RPL28 (Large ribosomal subunit protein eL28), Sus scrofa

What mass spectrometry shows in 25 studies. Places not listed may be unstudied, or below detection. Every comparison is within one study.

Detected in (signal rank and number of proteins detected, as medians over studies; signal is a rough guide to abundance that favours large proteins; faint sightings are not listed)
ileum	rank 150 of 3300 (1 study)
jejunum	rank 180 of 3500 (1 study)
duodenum	rank 190 of 3500 (1 study)
stomach pylorus	rank 190 of 3000 (1 study)
cecum	rank 220 of 3500 (1 study)
pancreatic ductal organoids	rank 350 of 8300 (1 study)
distal colon	rank 260 of 3200 (1 study)
pancreas	rank 390 of 6500 (2 studies, 180 to 610)
proximal colon	rank 400 of 3500 (1 study)
pituitary gland	rank 700 of 6400 (1 study)
lung	rank 760 of 6100 (1 study)
IPEC-J2 cells (Sus scrofa with Salmonella enterica)	rank 500 of 2100 (1 study)
breast	rank 540 of 2200 (1 study)
airway leukocytes	rank 620 of 2400 (1 study)
liver	rank 840 of 3700 (2 studies, 720 to 950)
jejunum	rank 500 of 1300 (1 study)
jejunum (Sus scrofa domesticus with Porcine epidemic diarrhea virus)	rank 500 of 1300 (1 study)
granulosa cells	rank 820 of 3100 (1 study)
longissimus dorsi muscle	rank 1100 of 5100 (1 study)
IPEC-J2 cells	rank 730 of 2000 (1 study)
kidney	rank 980 of 3300 (1 study)
stomach fundus	rank 940 of 2400 (1 study)
skeletal muscle	rank 1200 of 3000 (1 study)
vocal fold	rank 970 of 1600 (1 study)
small intestine submucosa	rank 890 of 1300 (1 study)
heart left ventricle	rank 1500 of 3500 (1 study)
lung lower lobe	rank 1400 of 3200 (1 study)
lung upper lobe	rank 1400 of 2900 (1 study)
anterior pituitary cells	rank 2200 of 6400 (1 study)
artery	rank 1300 of 2100 (1 study)
lung	rank 2200 of 4600 (1 study)
endometrium	rank 2700 of 5100 (1 study)
caudate nucleus	rank 2900 of 5100 (1 study)
cerebral cortex	rank 2800 of 4600 (1 study)

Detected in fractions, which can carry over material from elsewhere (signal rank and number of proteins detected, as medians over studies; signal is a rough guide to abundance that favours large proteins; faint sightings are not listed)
liver, microsomes	rank 140 of 1800 (1 study)
stomach, extracellular matrix	rank 120 of 560 (1 study)